## Rhizobium favelukesii LPU83_pLPU83d_1299, ABC-type proline/glycine betaine transport system, periplasmic component [W6RPH4]

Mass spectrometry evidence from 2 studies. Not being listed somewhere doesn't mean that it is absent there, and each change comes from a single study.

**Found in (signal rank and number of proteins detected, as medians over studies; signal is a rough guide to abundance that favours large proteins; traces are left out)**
cultured cells — #220 of 3300 (1 study)

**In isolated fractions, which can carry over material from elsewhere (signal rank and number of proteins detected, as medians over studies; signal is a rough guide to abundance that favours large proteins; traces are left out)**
cultured cells, culture medium — #46 of 1000 (1 study)
cultured cells, cytosol — #460 of 1800 (1 study)